Os06g0326500 Mitochondrial glycoprotein-like in Oryza sativa

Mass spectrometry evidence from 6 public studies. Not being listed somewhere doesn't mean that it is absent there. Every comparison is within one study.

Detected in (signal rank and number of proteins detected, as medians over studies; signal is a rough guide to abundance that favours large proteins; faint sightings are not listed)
cultured cells | rank 870 of 1900 (1 study)
shoot (Oryza sativa with Rhizoctonia solani) | rank 2000 of 4300 (1 study)
shoot | rank 2200 of 4300 (1 study)
leaf | rank 3400 of 7700 (4 studies, 1500 to 5300)
seed | rank 3400 of 6000 (1 study)